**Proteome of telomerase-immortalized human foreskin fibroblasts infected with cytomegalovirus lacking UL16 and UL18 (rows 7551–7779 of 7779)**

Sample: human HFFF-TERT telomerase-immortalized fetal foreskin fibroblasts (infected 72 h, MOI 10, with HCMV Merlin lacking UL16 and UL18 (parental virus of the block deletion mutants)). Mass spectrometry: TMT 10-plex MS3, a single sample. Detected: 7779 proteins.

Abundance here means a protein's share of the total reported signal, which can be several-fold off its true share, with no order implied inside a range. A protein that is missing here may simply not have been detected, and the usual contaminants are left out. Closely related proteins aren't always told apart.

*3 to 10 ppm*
- ABCA1 – Phospholipid-transporting ATPase ABCA1
- ANAPC5 – Anaphase-promoting complex subunit 5
- ARL6IP6 – ADP-ribosylation factor-like protein 6-interacting protein 6
- ARMC9 – LisH domain-containing protein ARMC9
- ARVCF – Splicing regulator ARVCF
- ASNSD1 – Asparagine synthetase domain-containing protein 1
- ATP5MK – ATP synthase F(0) complex subunit k, mitochondrial
- BCL2L11 – Bcl-2-like protein 11
- BET1L – BET1-like protein
- BMPR1A – Bone morphogenetic protein receptor type-1A
- BUD23 – 18S rRNA (guanine-N(7))-methyltransferase
- C18orf21 – UPF0711 protein C18orf21
- CABLES1 – CDK5 and ABL1 enzyme substrate 1
- CADM1 – Cell adhesion molecule 1
- CASKIN1 – Caskin-1
- CASP7 – Caspase-7
- CBX6 – Chromobox protein homolog 6
- CCDC28A – Coiled-coil domain-containing protein 28A
- CDCA8 – Borealin
- CDH4 – Cadherin-4
- CDIPT – CDP-diacylglycerol--inositol 3-phosphatidyltransferase
- CDPF1 – Cysteine-rich DPF motif domain-containing protein 1
- CDYL2 – Chromodomain Y-like protein 2
- CENPS – Centromere protein S
- CHST3 – Carbohydrate sulfotransferase 3
- CHSY1 – Chondroitin sulfate synthase 1
- CHTF8 – Chromosome transmission fidelity protein 8 homolog
- CKAP2L – Cytoskeleton-associated protein 2-like
- CKS1B – Cyclin-dependent kinases regulatory subunit 1
- CLCN5 – H(+)/Cl(-) exchange transporter 5
- CPAP – Centrosomal P4.1-associated protein
- CPT1C – Palmitoyl thioesterase CPT1C
- CRIPT – Cysteine-rich PDZ-binding protein
- CRY1 – Cryptochrome-1
- CXXC5 – CXXC-type zinc finger protein 5
- CYTH3 – Cytohesin-3
- DCAF15 – DDB1- and CUL4-associated factor 15
- DERL2 – Derlin-2
- DGCR2 – Integral membrane protein DGCR2/IDD
- DIP2C – Disco-interacting protein 2 homolog C
- DKK1 – Dickkopf-related protein 1
- DNAJC30 – DnaJ homolog subfamily C member 30, mitochondrial
- DNMT3A – DNA (cytosine-5)-methyltransferase 3A
- DSCC1 – Sister chromatid cohesion protein DCC1
- DTWD1 – tRNA-uridine aminocarboxypropyltransferase 1
- DUSP11 – RNA/RNP complex-1-interacting phosphatase
- DVL1 – Segment polarity protein dishevelled homolog DVL-1
- ELAC1 – Zinc phosphodiesterase ELAC protein 1
- ELOF1 – Transcription elongation factor 1 homolog
- ENTR1 – Endosome-associated-trafficking regulator 1
- ERF – ETS domain-containing transcription factor ERF
- ETS1 – Protein C-ets-1
- FAM43A – Protein FAM43A
- FBXO21 – F-box only protein 21
- FBXO7 – F-box only protein 7
- FHIP2B – FHF complex subunit HOOK-interacting protein 2B
- FKRP – Ribitol 5-phosphate transferase FKRP
- FMC1 – Protein FMC1 homolog
- FOXJ2 – Forkhead box protein J2
- GPN3 – GPN-loop GTPase 3
- HIKESHI – Protein Hikeshi
- HOMER1 – Homer protein homolog 1
- HOPX – Homeodomain-only protein
- IGSF8 – Immunoglobulin superfamily member 8
- ILRUN – Protein ILRUN
- INPP5A – Inositol polyphosphate-5-phosphatase A
- IP6K2 – Inositol hexakisphosphate kinase 2
- IQSEC1 – IQ motif and SEC7 domain-containing protein 1
- ITGAE – Integrin alpha-E
- JAK2 – Tyrosine-protein kinase JAK2
- KCTD2 – BTB/POZ domain-containing protein KCTD2
- KDM5C – Lysine-specific demethylase 5C
- KLF5 – Krueppel-like factor 5
- LATS2 – Serine/threonine-protein kinase LATS2
- LBH – Protein LBH
- LIPG – Endothelial lipase
- LMO4 – LIM domain transcription factor LMO4
- LRRC14 – Leucine-rich repeat-containing protein 14
- LYSMD2 – LysM and putative peptidoglycan-binding domain-containing protein 2
- MAPK11 – Mitogen-activated protein kinase 11
- MAU2 – MAU2 chromatid cohesion factor homolog
- MED31 – Mediator of RNA polymerase II transcription subunit 31
- METAP1D – Methionine aminopeptidase 1D, mitochondrial
- METTL18 – Histidine protein methyltransferase 1 homolog
- MEX3D – RNA-binding protein MEX3D
- MISP – Mitotic interactor and substrate of PLK1
- MISP3 – Uncharacterized protein MISP3
- MKRN4P – Putative E3 ubiquitin-protein ligase makorin-4
- MMP15 – Matrix metalloproteinase-15
- MNT – Max-binding protein MNT
- MT3 – Metallothionein-3
- MTRFR – Mitochondrial translation release factor in rescue
- NADK – NAD kinase
- NADSYN1 – Glutamine-dependent NAD(+) synthetase
- NDE1 – Nuclear distribution protein nudE homolog 1
- NIN – Ninein
- NPRL2 – GATOR1 complex protein NPRL2
- NR2C1 – Nuclear receptor subfamily 2 group C member 1
- NRGN – Neurogranin
- NSUN4 – 5-cytosine rRNA methyltransferase NSUN4
- NUDT14 – Uridine diphosphate glucose pyrophosphatase NUDT14
- NUP210 – Nuclear pore membrane glycoprotein 210
- OGFRL1 – Opioid growth factor receptor-like protein 1
- P2RX4 – P2X purinoceptor 4
- PAFAH2 – Platelet-activating factor acetylhydrolase 2, cytoplasmic
- PELI2 – E3 ubiquitin-protein ligase pellino homolog 2
- PEX13 – Peroxisomal membrane protein PEX13
- PHC1 – Polyhomeotic-like protein 1
- PHETA2 – Sesquipedalian-2
- PKP4 – Plakophilin-4
- PLD2 – Phospholipase D2
- PLEKHA8 – Pleckstrin homology domain-containing family A member 8
- PLK1 – Serine/threonine-protein kinase PLK1
- POLG2 – DNA polymerase subunit gamma-2
- PROSER1 – Proline and serine-rich protein 1
- PRR14L – Protein PRR14L
- PSEN2 – Presenilin-2
- PTOV1 – Prostate tumor-overexpressed gene 1 protein
- RAP1GAP – Rap1 GTPase-activating protein 1
- RC3H2 – Roquin-2
- RHBDD2 – Rhomboid domain-containing protein 2
- RIC1 – Guanine nucleotide exchange factor subunit RIC1
- RNF170 – E3 ubiquitin-protein ligase RNF170
- RPL26L1 – Ribosomal protein uL24-like
- RUBCN – Run domain Beclin-1-interacting and cysteine-rich domain-containing protein
- RWDD2B – RWD domain-containing protein 2B
- S100PBP – S100P-binding protein
- SARDH – Sarcosine dehydrogenase, mitochondrial
- SARG – Specifically androgen-regulated gene protein
- SC5D – Lathosterol oxidase
- SERINC1 – Serine incorporator 1
- SEZ6L2 – Seizure 6-like protein 2
- SLC25A33 – Solute carrier family 25 member 33
- SLC26A6 – Solute carrier family 26 member 6
- SLC29A1 – Equilibrative nucleoside transporter 1
- SLC38A9 – Neutral amino acid transporter 9
- SLIT3 – Slit homolog 3 protein
- SNAPC2 – snRNA-activating protein complex subunit 2
- SNRPD1 – Small nuclear ribonucleoprotein Sm D1
- SPATA13 – Spermatogenesis-associated protein 13
- SPEG – Striated muscle preferentially expressed protein kinase
- SPICE1 – Spindle and centriole-associated protein 1
- ST3GAL4 – CMP-N-acetylneuraminate-beta-galactosamide-alpha-2,3-sialyltransferase 4
- STIL – SCL-interrupting locus protein
- STK11 – Serine/threonine-protein kinase STK11
- SYS1 – Protein SYS1 homolog
- TAF5L – TAF5-like RNA polymerase II p300/CBP-associated factor-associated factor 65 kDa subunit 5L
- TASOR2 – Protein TASOR 2
- TBPL1 – TATA box-binding protein-like 1
- TCEA3 – Transcription elongation factor A protein 3
- TFPT – TCF3 fusion partner
- THEMIS2 – Protein THEMIS2
- TMEM131L – Transmembrane protein 131-like
- TMEM223 – Transmembrane protein 223
- TMEM70 – Transmembrane protein 70, mitochondrial
- TOGARAM1 – TOG array regulator of axonemal microtubules protein 1
- TOMM40L – Mitochondrial import receptor subunit TOM40B
- TOPORS – E3 ubiquitin-protein ligase Topors
- TXNIP – Thioredoxin-interacting protein
- UBIAD1 – UbiA prenyltransferase domain-containing protein 1
- UBXN8 – UBX domain-containing protein 8
- UL16 – Protein UL16 from Human cytomegalovirus
- UL21A – Uncharacterized protein UL21A from Human cytomegalovirus
- UL27 – Protein UL27 from Human cytomegalovirus
- USP9Y – Ubiquitin carboxyl-terminal hydrolase 9Y
- UST – Uronyl 2-sulfotransferase
- VPS54 – Vacuolar protein sorting-associated protein 54
- WASH6P – WAS protein family homolog 6
- WNK3 – Serine/threonine-protein kinase WNK3
- ZBTB24 – Zinc finger and BTB domain-containing protein 24
- ZBTB7B – Zinc finger and BTB domain-containing protein 7B
- ZC3H3 – Zinc finger CCCH domain-containing protein 3
- ZDHHC3 – Palmitoyltransferase ZDHHC3
- ZFHX4 – Zinc finger homeobox protein 4
- ZNF292 – Zinc finger protein 292
- ZNF296 – Zinc finger protein 296
- ZNF667 – Zinc finger protein 667
- ZNF845 – Zinc finger protein 845
- ZNRF2 – E3 ubiquitin-protein ligase ZNRF2

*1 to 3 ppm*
- ACBD7 – Acyl-CoA-binding domain-containing protein 7
- ADAM15 – Disintegrin and metalloproteinase domain-containing protein 15
- ALKBH2 – DNA oxidative demethylase ALKBH2
- AMOTL1 – Angiomotin-like protein 1
- ANAPC4 – Anaphase-promoting complex subunit 4
- ANO8 – Anoctamin-8
- BBLN – Bublin coiled-coil protein
- C1S – Complement C1s subcomponent
- CA8 – Carbonic anhydrase-related protein
- CHCHD10 – Coiled-coil-helix-coiled-coil-helix domain-containing protein 10, mitochondrial
- CHRM2 – Muscarinic acetylcholine receptor M2
- CLSTN3 – Calsyntenin-3
- COL2A1 – Collagen alpha-1(II) chain
- DBNDD1 – Dysbindin domain-containing protein 1
- DMWD – Dystrophia myotonica WD repeat-containing protein
- EFNB2 – Ephrin-B2
- EP400P1 – Putative EP400-like protein
- EVI5L – EVI5-like protein
- EYA4 – Protein phosphatase EYA4
- FRMD8 – FERM domain-containing protein 8
- HAUS7 – HAUS augmin-like complex subunit 7
- ICA1L – Islet cell autoantigen 1-like protein
- IQGAP3 – Ras GTPase-activating-like protein IQGAP3
- KLF12 – Krueppel-like factor 12
- MCL1 – Induced myeloid leukemia cell differentiation protein Mcl-1
- NOL12 – Nucleolar protein 12
- PARP14 – Protein mono-ADP-ribosyltransferase PARP14
- PLCL2 – Inactive phospholipase C-like protein 2
- PODXL – Podocalyxin
- PRRG1 – Transmembrane gamma-carboxyglutamic acid protein 1
- QSER1 – Glutamine and serine-rich protein 1
- RBM48 – RNA-binding protein 48
- RNF166 – E3 ubiquitin-protein ligase RNF166
- RPGR – X-linked retinitis pigmentosa GTPase regulator
- SAMD8 – Sphingomyelin synthase-related protein 1
- SH3BP5 – SH3 domain-binding protein 5
- SLC16A2 – Monocarboxylate transporter 8
- SLC2A13 – Proton myo-inositol cotransporter
- SYPL2 – Synaptophysin-like protein 2
- TBKBP1 – TANK-binding kinase 1-binding protein 1
- TNS2 – Tensin-2
- TPPP – Tubulin polymerization-promoting protein
- TRIM13 – E3 ubiquitin-protein ligase TRIM13
- TSTD2 – Thiosulfate sulfurtransferase/rhodanese-like domain-containing protein 2
- TXNDC15 – Thioredoxin domain-containing protein 15
- UL148A – Protein UL148A from Human cytomegalovirus
- USB1 – U6 snRNA phosphodiesterase 1
- VASN – Vasorin
- ZCCHC10 – Zinc finger CCHC domain-containing protein 10
- ZFHX2 – Zinc finger homeobox protein 2